## PSI3 Protein PSK SIMULATOR 3 in Arabidopsis thaliana

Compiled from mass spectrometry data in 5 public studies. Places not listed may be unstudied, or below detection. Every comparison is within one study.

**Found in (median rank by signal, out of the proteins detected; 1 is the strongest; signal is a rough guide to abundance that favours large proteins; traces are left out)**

- seedling [no. 4000 of 5800 (1 study)]

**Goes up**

- 8-day-old dark-grown seedlings of Arabidopsis thaliana; lon1-1 mutant vs wild type Col-0: quantified only in lon1-1 mutant (n=3)

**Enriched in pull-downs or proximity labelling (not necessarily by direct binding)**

- streptavidin pull-downs from roots of Arabidopsis thaliana seedlings fed biotin; CASP1-TurboID vs cytosolic TurboID: quantified only in CASP1-TurboID (n=3)
- streptavidin pull-downs from 5-day-old Arabidopsis thaliana whole seedlings; TurboID-YFP-LTI6b pull-down vs no-bait background control, in Col-0: quantified only in Col-0 LTI6b bait (n=3)
- streptavidin pull-downs from 5-day-old Arabidopsis thaliana whole seedlings; TurboID-YFP-LTI6b pull-down vs no-bait background control, in cesa3je5: quantified only in je5 LTI6b bait (n=3)
- streptavidin pull-downs from biotin-treated Col-0 seedlings expressing TurboID-YFP-LTI6b vs streptavidin pull-downs from biotin-treated Col-0 seedlings without TurboID construct; TurboID-YFP-LTI6b pull-down vs untagged Col-0 background: quantified only in LTI6b in Col-0 (n=3)
- streptavidin pull-downs from biotin-treated rhm1-1 mutant seedlings expressing TurboID-YFP-LTI6b vs streptavidin pull-downs from biotin-treated rhm1-1 mutant seedlings without TurboID construct; TurboID-YFP-LTI6b pull-down vs untagged rhm1-1 background: quantified only in LTI6b in rhm1-1 (n=3)
- miniTurbo proximity-labelling pull-downs from Arabidopsis thaliana seedlings; NRL5-miniTurbo pull-down vs promoter-only YFP-miniTurbo, both under low water potential: 2× (n=4)